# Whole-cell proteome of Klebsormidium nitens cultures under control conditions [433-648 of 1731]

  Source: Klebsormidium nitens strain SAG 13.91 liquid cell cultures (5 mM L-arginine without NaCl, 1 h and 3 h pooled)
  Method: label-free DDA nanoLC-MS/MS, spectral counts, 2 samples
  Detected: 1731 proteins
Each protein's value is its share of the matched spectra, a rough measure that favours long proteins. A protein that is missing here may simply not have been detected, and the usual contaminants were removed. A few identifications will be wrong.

Rank,Gene,Accession,Description,Amount (%)
433,odpBa,A0A0U9HKR7,Pyruvate dehydrogenase E1 component subunit beta,0.066
434,KFL_002150180,A0A1Y1I4U5,oligopeptidase A,0.066
435,KFL_000950170,A0A1Y1HY98,"NAD(P)-linked oxidoreductase, aldo/keto reductase family protein",0.066
436,KFL_000220060,A0A1Y1HK80,Phosphatidic acid phosphatase type 2/haloperoxidase domain-containing protein,0.066
437,KFL_001600170,A0A1Y1I4U9,Rab family GTPase,0.065
438,KFL_000380080,A0A1Y1HMD0,40S ribosomal protein S17,0.063
439,PURA,A0A1Y1IEE3,"Adenylosuccinate synthetase, chloroplastic",0.063
440,KFL_000630190,A0A1Y1HWD7,serine--tRNA ligase,0.063
441,KFL_001100180,A0A1Y1HUV8,Rieske domain-containing protein,0.063
442,KFL_001600050,A0A1Y1I4V4,40S ribosomal protein S15,0.063
443,KFL_007710060,A0A1Y1IRJ5,Pleckstrin homology (PH) domain superfamily protein,0.063
444,KFL_000940310,A0A1Y1HVT2,peptidylprolyl isomerase,0.063
445,KFL_002370040,A0A1Y1I3F8,glutamate synthase (NADH),0.063
446,KFL_001400060,A0A1Y1HZR6,PsbP family protein,0.063
447,KFL_004850130,A0A1Y1IG91,NAD(P)-binding domain-containing protein,0.063
448,KFL_009150030,A0A1Y1IN31,Ribosomal protein L19,0.063
449,KFL_000810270,A0A1Y1HY83,Beta-amylase,0.063
450,KFL_000350260,A0A1Y1HPG8,40S ribosomal protein S19,0.063
451,KFL_000380090,A0A1Y1HT96,Cysteine synthase family,0.063
452,KFL_000010810,A0A0U9HI31,alkaline phosphatase,0.063
453,KFL_002610190,A0A1Y1I609,Methylenetetrahydrofolate reductase,0.063
454,KFL_004560020,A0A1Y1IFD8,adenine phosphoribosyltransferase,0.063
455,KFL_000390420,A0A1Y1HP82,proline--tRNA ligase,0.063
456,KFL_000720100,A0A1Y1HVY3,Tyrosinase copper-binding domain-containing protein,0.063
457,KFL_008070050,A0A1Y1IQN8,Pyruvate dehydrogenase E1 component subunit alpha,0.063
458,atpE,A0A0U9HKU0,"ATP synthase epsilon chain, chloroplastic",0.063
459,KFL_002110100,A0A1Y1I4K9,Isoamylase,0.063
460,KFL_001410310,A0A0U9HK29,ARM repeat superfamily protein,0.063
461,KFL_000030210,A0A1Y1HJM5,Chalcone isomerase domain-containing protein,0.063
462,KFL_003730170,A0A1Y1IE99,Transcriptional regulator of the PUR family,0.063
463,KFL_001770160,A0A1Y1I4P0,Tetratricopeptide repeat containing protein,0.062
464,KFL_007420080,A0A1Y1IKJ1,Glutathione S-transferase,0.062
465,KFL_005190100,A0A1Y1IMS4,Transmembrane 9 superfamily member,0.062
466,KFL_000190470,A0A1Y1HNR7,Beta-adaptin-like protein,0.062
467,KFL_002130180,A0A1Y1I722,Lactoylglutathione lyase,0.062
468,KFL_006380020,A0A1Y1IQM1,4-alpha-glucanotransferase,0.062
469,KFL_000250120,A0A1Y1HKL3,glutathione dehydrogenase (ascorbate),0.062
470,KFL_005730020,A0A0U9HKM2,peptide-methionine (S)-S-oxide reductase,0.062
471,KFL_007140050,A0A1Y1IPB2,Guanine nucleotide exchange family protein,0.062
472,KFL_001720020,A0A0U9HJX6,Cystathionine beta-synthase (CBS) family protein,0.06
473,KFL_000050510,A0A1Y1HHH1,SsuA/THI5-like domain-containing protein,0.06
474,KFL_002310070,A0A1Y1I345,Chaperonin 10 Kd subunit,0.06
475,KFL_004810070,A0A1Y1IDK0,Amine oxidase family protein,0.06
476,KFL_002850090,A0A1Y1I5Y3,Nascent polypeptide-associated complex (NAC) alpha subunit family protein,0.06
477,KFL_004160020,A0A1Y1IFN2,serine--tRNA ligase,0.06
478,KFL_002340030,A0A1Y1I4J0,Hyaluronan/mRNA-binding protein domain-containing protein,0.06
479,KFL_006630020,A0A1Y1IIA2,Chloroplast SRP43 Subunit of Signal Recognition particle,0.06
480,KFL_001470090,A0A1Y1I0B5,Translationally controlled tumor protein,0.06
481,KFL_000850160,A0A1Y1HSJ2,Phosphoserine aminotransferase,0.06
482,KFL_007790020,A0A1Y1IKL9,60S ribosomal protein L8,0.06
483,KFL_008650050,A0A1Y1IUF0,60S ribosomal protein L10 family protein,0.06
484,KFL_001330120,A0A0U9HNM4,Peptidyl-prolyl cis-trans isomerase,0.06
485,KFL_005370100,A0A1Y1IG08,60S acidic ribosomal protein P3,0.059
486,KFL_004230050,A0A1Y1IEH9,Eukaryotic translation initiation factor eIF-4G,0.059
487,KFL_001170210,A0A1Y1I1H1,F0F1-type ATP synthase gamma subunit,0.059
488,KFL_004540050,A0A1Y1ICT3,LysM domain containing protein,0.059
489,KFL_000610040,A0A0U9HIQ6,Aspartate aminotransferase,0.059
490,KFL_004530190,A0A1Y1ICN2,Oxalate decarboxylase,0.059
491,KFL_001120030,A0A1Y1HZ38,Uncharacterized protein,0.059
492,KFL_003210060,A0A1Y1I7K4,DUF427 domain-containing protein,0.059
493,KFL_002130040,A0A1Y1I893,Photosystem I reaction center subunit III,0.059
494,KFL_003730060,A0A1Y1IE90,Late embryogenesis abundant protein,0.059
495,KFL_000200640,A0A1Y1HPK9,Prolyl Oligopeptidase,0.059
496,KFL_001860190,A0A1Y1I337,Uncharacterized protein,0.059
497,KFL_000780090,A0A1Y1HXT0,Pyruvate dehydrogenase E1 component subunit alpha,0.059
498,KFL_000040550,A0A1Y1HMM7,starch synthase,0.059
499,KFL_001080200,A0A1Y1HUP6,Ascorbate peroxidase,0.059
500,KFL_000930100,A0A1Y1HTB9,Late embryogenesis abundant protein,0.059
501,KFL_006510060,A0A1Y1IK78,Uncharacterized protein,0.059
502,KFL_002130080,A0A1Y1I4P6,Allergen,0.059
503,KFL_003610030,A0A1Y1IDP8,Pleiotropic drug resistance protein,0.059
504,KFL_000070340,A0A1Y1HHY6,Glutathione S-transferase family protein,0.057
505,KFL_003020120,A0A0U9HKB5,Caprin-1 dimerization domain-containing protein,0.057
506,KFL_000840210,A0A1Y1HWK8,SMP domain-containing protein,0.057
507,CYN,A0A1Y1IFA4,Cyanate hydratase,0.057
508,KFL_000530450,A0A1Y1HTA1,40S ribosomal protein S6,0.057
509,KFL_009030010,A0A1Y1IT81,Uncharacterized protein,0.057
510,KFL_001420120,A0A1Y1I3F6,2-phosphoglycolate phosphatase,0.057
511,KFL_005760050,A0A1Y1IGD6,Malectin domain-containing protein,0.056
512,KFL_002920020,A0A1Y1I6A0,20S proteasome regulatory subunit alpha protein,0.056
513,KFL_007610070,A0A1Y1IKK8,60s ribosomal protein L23,0.056
514,KFL_003170110,A0A1Y1IA92,"ATP synthase subunit d, mitochondrial",0.056
515,KFL_003160120,A0A1Y1IBQ8,V-type proton ATPase subunit G,0.056
516,KFL_001290190,A0A1Y1I496,formate--tetrahydrofolate ligase,0.056
517,KFL_002600100,A0A1Y1I7J7,Mitochondrial F1F0-ATP synthase subunit OSCP/ATP5,0.056
518,KFL_002550200,A0A1Y1I5P1,NADP-dependent oxidoreductase domain-containing protein,0.056
519,KFL_001740110,A0A1Y1I268,60S ribosomal protein L18 family protein,0.056
520,KFL_003170080,A0A1Y1IBR5,PsbP C-terminal domain-containing protein,0.056
521,KFL_006400040,A0A1Y1IQN4,acetylornithine transaminase,0.056
522,KFL_000090730,A0A1Y1HQX5,Cytochrome c,0.056
523,KFL_004610050,A0A1Y1ID16,40S ribosomal protein S16,0.056
524,KFL_000500250,A0A1Y1HR47,Protoporphyrinogen oxidase,0.056
525,KFL_001350080,A0A1Y1HWQ7,Alpha-carbonic anhydrase domain-containing protein,0.056
526,KFL_009220040,A0A1Y1IMI3,Predicted E3 ubiquitin ligase,0.056
527,KFL_001050050,A0A1Y1HYH4,RNA-binding protein,0.056
528,KFL_000740070,A0A1Y1HXF9,MA3 domain-containing protein,0.056
529,KFL_002580020,A0A1Y1I5T9,"Chlorophyll a-b binding protein, chloroplastic",0.056
530,KFL_004330020,A0A1Y1IBZ7,plastoquinol--plastocyanin reductase,0.056
531,KFL_004860110,A0A1Y1IES5,60S ribosomal protein L26,0.056
532,KFL_000140380,A0A1Y1HRQ6,Plastid lipid-associated protein/fibrillin conserved domain-containing protein,0.056
533,KFL_000100150,A0A1Y1HM38,Profilin,0.056
534,KFL_003200130,A0A1Y1ICT8,phosphoenolpyruvate carboxylase,0.056
535,KFL_000130310,A0A1Y1HMM9,Coatomer subunit beta,0.056
536,KFL_007650010,A0A1Y1IQ16,Dihydrolipoamide acetyltransferase component of pyruvate dehydrogenase complex,0.053
537,KFL_000060270,A0A0U9HI13,Uncharacterized protein,0.053
538,KFL_000640230,A0A1Y1HWH2,Ribosomal protein L15,0.053
539,KFL_010790020,A0A1Y1IUV5,Ion channel DMI1-like,0.053
540,KFL_004880020,A0A1Y1IKA9,Dirigent protein,0.053
541,KFL_002720030,A0A1Y1I9N1,2-isopropylmalate synthase,0.053
542,KFL_000370060,A0A1Y1HPN8,phenylalanine--tRNA ligase,0.053
543,KFL_004540110,A0A1Y1IJ40,Universal stress protein family protein,0.053
544,KFL_000790160,A0A1Y1HWN6,Eukaryotic translation initiation factor 5A,0.053
545,KFL_001060020,A0A1Y1HUG2,Histone H2B,0.053
546,KFL_003190010,A0A1Y1I7G4,Clp R domain-containing protein,0.053
547,KFL_003940030,A0A1Y1IDI7,Histone H4,0.053
548,KFL_001340040,A0A1Y1HWM1,Stearoyl-ACP desaturase,0.053
549,KFL_004400080,A0A1Y1IHM6,Alpha/beta-hydrolases superfamily protein,0.053
550,KFL_000480260,A0A1Y1HNG4,non-specific serine/threonine protein kinase,0.053
551,KFL_000640220,A0A1Y1HQE8,Glycine cleavage system H protein,0.053
552,KFL_004350080,A0A1Y1IK65,40S ribosomal protein S11,0.053
553,KFL_000260040,A0A1Y1HPQ3,Chloroplast ribosomal protein S1,0.053
554,KFL_003350020,A0A0U9HVH4,Pantothenate kinase,0.053
555,KFL_004610030,A0A1Y1IL32,Uroporphyrinogen decarboxylase,0.053
556,KFL_001300070,A0A1Y1HWC8,alcohol dehydrogenase,0.053
557,KFL_004270110,A0A1Y1IH97,Glutaredoxin domain-containing protein,0.053
558,KFL_002220090,A0A1Y1I2K9,Uncharacterized protein,0.053
559,KFL_004670090,A0A0U9HKL6,Aminopeptidase,0.053
560,KFL_003250100,A0A1Y1IE60,Phosphoadenosine phosphosulfate reductase,0.053
561,KFL_000480450,A0A1Y1HNI5,Protein translocase subunit SecA,0.053
562,KFL_001680120,A0A1Y1I5B7,formyltetrahydrofolate dehydrogenase,0.053
563,KFL_003430110,A0A0U9HKE8,protein-serine/threonine phosphatase,0.053
564,KFL_000730160,A0A1Y1HVF3,spermidine synthase,0.053
565,KFL_001630030,A0A1Y1HYU2,Eukaryotic translation initiation factor 4G,0.05
566,KFL_001390300,A0A1Y1HZQ4,aspartyl aminopeptidase,0.05
567,KFL_000110020,A0A1Y1HII6,GMC oxidoreductase family,0.05
568,KFL_006090070,A0A1Y1IM01,Uncharacterized protein,0.05
569,KFL_002290020,A0A1Y1I840,40S ribosomal protein S13,0.05
570,KFL_000980150,A0A0U9HUN9,3-hydroxyisobutyryl-CoA hydrolase,0.05
571,KFL_004610020,A0A1Y1IJK4,ATP binding cassette subfamily B,0.05
572,KFL_000130090,A0A1Y1HPC2,Uncharacterized protein,0.05
573,KFL_003770060,A0A1Y1IG95,Beta-galactosidase,0.05
574,KFL_001770020,A0A1Y1I5W5,Purple acid phosphatase,0.05
575,KFL_000380240,A0A1Y1HS28,40S Ribosomal protein S9 family protein,0.05
576,KFL_012390010,A0A1Y1IQN5,Nascent polypeptide-associated complex subunit beta,0.05
577,KFL_000620140,A0A1Y1HQ80,Cold shock domain-containing protein,0.05
578,KFL_000560120,A0A1Y1HRT5,peptidylprolyl isomerase,0.05
579,KFL_000820180,A0A1Y1HX13,Carotenoid oxygenase,0.05
580,KFL_003980110,A0A1Y1IH60,Adenylosuccinate lyase,0.05
581,KFL_001210040,A0A1Y1HVQ8,Glucosidase II subunit alpha,0.05
582,KFL_001280140,A0A1Y1HW77,ThiJ/PfpI domain containing protein,0.05
583,KFL_006050080,A0A1Y1IN12,Mitochondrial substrate carrier family protein,0.05
584,KFL_004680020,A0A1Y1ILA9,Plastid lipid-associated protein/fibrillin conserved domain-containing protein,0.05
585,KFL_000290420,A0A1Y1HNS1,Rhodanese domain-containing protein,0.05
586,KFL_000630220,A0A1Y1HUG8,N-acetyltransferase domain-containing protein,0.05
587,KFL_002800040,A0A1Y1I5N6,Copper chaperone,0.05
588,KFL_007610010,A0A1Y1ISY4,1-deoxy-D-xylulose-5-phosphate reductoisomerase,0.05
589,KFL_000180410,A0A1Y1HSG1,DUF1499 domain-containing protein,0.05
590,KFL_000090510,A0A1Y1HI99,"Chlorophyll a-b binding protein, chloroplastic",0.05
591,KFL_000230140,A0A1Y1HM15,Heme oxygenase,0.05
592,KFL_000120080,A0A1Y1HIN2,Zeta-carotene desaturase,0.05
593,KFL_001180270,A0A1Y1I3F9,Prolyl oligopeptidase family protein,0.05
594,KFL_000230090,A0A1Y1HT72,Plasma membrane ATPase,0.05
595,KFL_002500130,A0A1Y1I458,Methyltransferase,0.05
596,KFL_000010320,A0A0U9HJK0,Outer envelope protein 16,0.05
597,KFL_000430350,A0A1Y1HPK3,Aldo keto reductase,0.047
598,KFL_000970100,A0A0U9HJL3,Uncharacterized protein,0.047
599,KFL_000020500,A0A1Y1HPC3,Uncharacterized protein,0.047
600,KFL_003050110,A0A1Y1IBA3,Proteasome subunit alpha type,0.047
601,KFL_002600060,A0A1Y1ICU3,EF-hand domain-containing protein,0.047
602,KFL_000170380,A0A1Y1HLZ6,Short-chain dehydrogenase_reductase SDR,0.047
603,KFL_000090480,A0A1Y1HKP8,Uncharacterized protein,0.047
604,KFL_003320020,A0A1Y1ICE5,ATP phosphoribosyltransferase,0.047
605,KFL_000230440,A0A1Y1HR49,Uncharacterized protein,0.047
606,KFL_006470050,A0A1Y1IIG2,12-oxophytodienoic acid reductase 3,0.047
607,KFL_001930060,A0A1Y1I8V6,VWFA domain-containing protein,0.047
608,KFL_000190360,A0A1Y1HSM1,Plastid division protein ftsZ,0.047
609,KFL_000710270,A0A1Y1HTF4,60S ribosomal protein L27,0.047
610,KFL_000260530,A0A1Y1HRN6,Eukaryotic translation initiation factor 4B,0.047
611,KFL_005480050,A0A1Y1IKI0,Uroporphyrinogen decarboxylase,0.047
612,KFL_001390100,A0A1Y1HZN2,Tetratricopeptide repeat like superfamily protein,0.047
613,KFL_000120030,A0A1Y1HIN3,Desiccation-related protein PCC13-62,0.047
614,KFL_003920020,A0A1Y1IBN5,Superoxide dismutase,0.047
615,KFL_008870030,A0A1Y1IPB5,PsbP family protein,0.047
616,KFL_005640070,A0A1Y1ILZ7,NAD(P)H:plastoquinone dehydrogenase complex subunit N,0.047
617,KFL_000950070,A0A1Y1HVU1,Phospho-2-dehydro-3-deoxyheptonate aldolase,0.047
618,KFL_004950080,A0A1Y1II60,"Divinyl chlorophyllide a 8-vinyl-reductase, chloroplastic",0.047
619,KFL_008200060,A0A1Y1IND2,RNA-binding protein Musashi,0.047
620,KFL_000500540,A0A1Y1HNT5,Rhodanese domain-containing protein,0.047
621,KFL_000330290,A0A1Y1HP77,acetyl-CoA carboxytransferase,0.047
622,KFL_000140100,A0A1Y1HNC9,RNA helicase,0.047
623,KFL_000020020,A0A1Y1HKY3,Adenylylphosphosulfate reductase,0.047
624,KFL_008080010,A0A1Y1IL84,protein-serine/threonine phosphatase,0.047
625,KFL_000710130,A0A1Y1HZ20,Uncharacterized protein,0.047
626,KFL_000240090,A0A1Y1HPE9,Iron-sulfur cluster assembly protein,0.047
627,KFL_004040170,A0A1Y1IHE7,Pyruvate kinase,0.047
628,KFL_001850140,A0A1Y1I4I4,Phosphoglycerate kinase,0.047
629,KFL_009810040,A0A1Y1IS33,Eukaryotic translation initiation factor 3 subunit C,0.047
630,KFL_000090280,A0A1Y1HI87,Ubiquinol oxidase,0.047
631,KFL_004490070,A0A1Y1ICL2,MPBQ/MSBQ methyltransferase,0.047
632,KFL_003090040,A0A1Y1IDF2,Uncharacterized protein,0.047
633,KFL_000040530,A0A1Y1HIY3,Protein transport protein SEC31,0.047
634,KFL_004640060,A0A1Y1IH91,Uncharacterized protein,0.047
635,KFL_010030030,A0A1Y1IQS3,Lipocalin protein,0.047
636,KFL_000440060,A0A1Y1HN00,UspA domain-containing protein,0.047
637,KFL_003390160,A0A1Y1IEQ8,dynamin GTPase,0.047
638,KFL_005400060,A0A1Y1ILF4,TauD/TfdA-like domain-containing protein,0.047
639,KFL_001290250,A0A1Y1HWB6,Prefoldin subunit,0.044
640,KFL_000030300,A0A1Y1HLA4,Cystathionine beta-lyase,0.044
641,KFL_000130200,A0A1Y1HML8,Nucleoside diphosphate-sugar hydrolase of the MutT (NUDIX) family,0.044
642,KFL_001660150,A0A1Y1HYY9,Large ribosomal subunit protein eL28,0.044
643,KFL_000180510,A0A1Y1HSG9,Aspartate kinase and homoserine dehydrogenase,0.044
644,KFL_000100260,A0A1Y1HIE8,Thioredoxin-like fold domain-containing protein,0.044
645,KFL_000660110,A0A1Y1HWL4,Cystathionine beta-synthase family protein,0.044
646,KFL_003470040,A0A1Y1IF55,40S ribosomal protein S25,0.044
647,KFL_001010150,A0A1Y1HU28,RidA family protein,0.044
648,KFL_006810060,A0A1Y1IIS1,Inositol monophosphatase,0.044